## Pseudomonas putida rarD-3 – RarD protein

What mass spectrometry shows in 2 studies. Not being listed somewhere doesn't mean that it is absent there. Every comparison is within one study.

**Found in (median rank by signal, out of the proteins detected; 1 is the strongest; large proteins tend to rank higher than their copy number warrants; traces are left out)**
* cultured cells: #1200 of 1700 (1 study)

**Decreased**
* evolved strain LSM1 vs parental strain JE3692, both in glucose minimal medium, in cells of engineered Pseudomonas putida KT2440 strains: quantified only in Parental glucose (n=4)
* evolved strain LSM1 vs parental strain JE3692, both in high sugar mixture medium, in cells of engineered Pseudomonas putida KT2440 strains: quantified only in Parental sugar mix (n=4)
* 24 h vs 8 h in deepwell plates, in Pseudomonas putida KT2440 engineered strain 2595: 2.7-fold (n=3)
* 48 h vs 8 h in deepwell plates, in Pseudomonas putida KT2440 engineered strain 2595: quantified only in deepwell 8 h (n=3)
* 24 h vs 8 h in tubes, in Pseudomonas putida KT2440 engineered strain 2595: quantified only in tube 8 h (n=3)
* 48 h vs 8 h in tubes, in Pseudomonas putida KT2440 engineered strain 2595: quantified only in tube 8 h (n=3)